== Sus scrofa TRIM28 Tripartite motif containing 28 [A0A287BNE9] ==

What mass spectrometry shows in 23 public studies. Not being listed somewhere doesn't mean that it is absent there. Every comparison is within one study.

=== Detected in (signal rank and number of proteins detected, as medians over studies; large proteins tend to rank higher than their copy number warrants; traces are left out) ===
- granulosa cells [no. 80 of 3100 (1 study)]
- glomerulus [no. 160 of 1400 (1 study)]
- pancreatic ductal organoids [no. 470 of 8300 (1 study)]
- endometrium [no. 390 of 5100 (1 study)]
- airway leukocytes [no. 360 of 2400 (1 study)]
- pancreas [no. 680 of 6500 (2 studies, 580 to 790)]
- lung [no. 610 of 4200 (2 studies, 330 to 900)]
- anterior pituitary cells [no. 810 of 6400 (1 study)]
- lung lower lobe [no. 600 of 3200 (1 study)]
- lung upper lobe [no. 610 of 2900 (1 study)]
- liver [no. 1000 of 5600 (1 study)]
- lung [no. 950 of 4600 (1 study)]
- breast [no. 650 of 2200 (1 study)]
- pituitary gland [no. 1200 of 6400 (1 study)]
- longissimus dorsi muscle [no. 1200 of 5100 (1 study)]
- jejunum (Sus scrofa domesticus with Porcine epidemic diarrhea virus) [no. 620 of 1300 (1 study)]
- artery [no. 810 of 2100 (1 study)]
- cerebral cortex [no. 1200 of 4600 (1 study)]
- jejunum [no. 720 of 1300 (1 study)]
- ileum [no. 1200 of 3300 (1 study)]
- vocal fold [no. 880 of 1600 (1 study)]
- kidney [no. 1300 of 3300 (1 study)]
- duodenum [no. 1400 of 3500 (1 study)]
- distal colon [no. 1600 of 3200 (1 study)]
- caudate nucleus [no. 2000 of 5100 (1 study)]
- IPEC-J2 cells (Sus scrofa with Salmonella enterica) [no. 1300 of 2100 (1 study)]
- cecum [no. 1900 of 3500 (1 study)]
- skeletal muscle [no. 1900 of 3000 (1 study)]
- proximal colon [no. 2200 of 3500 (1 study)]
- stomach pylorus [no. 2000 of 3000 (1 study)]

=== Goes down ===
- 240 days vs 60 days of age — backfat of Ningxiang barrow pigs — 1.3× (n=3)
- 6 months vs 0 months old, large-body Lijiang pigs — longissimus dorsi muscle of large-body Lijiang pigs — 3× (n=3)
- 6 months vs 0 months old, small-body Lijiang pigs — longissimus dorsi muscle of small-body Lijiang pigs — 2.3× (n=3)